== Aedes aegypti RpL5 Large ribosomal subunit protein uL18 ==

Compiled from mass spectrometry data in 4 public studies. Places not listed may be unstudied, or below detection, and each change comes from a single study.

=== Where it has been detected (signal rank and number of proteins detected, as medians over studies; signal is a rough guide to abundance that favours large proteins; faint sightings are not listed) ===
* Aag-2 cells (Aedes aegypti with Chikungunya virus) — #30 of 1300 (1 study)
* Aag-2 cells — #35 of 1400 (1 study)
* midgut — #91 of 2900 (1 study)
* embryo (Aedes aegypti with Wolbachia pipientis) — #140 of 1000 (1 study)
* testis (Aedes aegypti with Wolbachia pipientis) — #220 of 2400 (1 study)
* hemolymph — #570 of 1100 (1 study)